Sus scrofa XP_020925076.1 (coatomer subunit gamma-1)

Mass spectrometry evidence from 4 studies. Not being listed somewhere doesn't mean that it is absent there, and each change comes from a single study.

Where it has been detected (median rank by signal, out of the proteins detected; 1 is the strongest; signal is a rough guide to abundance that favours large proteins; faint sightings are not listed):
mandibular alveolar bone  rank 97 of 400 (1 study)
maxillary alveolar bone  rank 130 of 430 (1 study)
muscle satellite cells  rank 710 of 2700 (1 study)
skeletal muscle (thigh)  rank 600 of 1700 (1 study)
skeletal muscle (upper arm)  rank 590 of 1600 (1 study)
skeletal muscle  rank 750 of 1800 (2 studies, 630 to 880)
heart  rank 1000 of 1700 (1 study)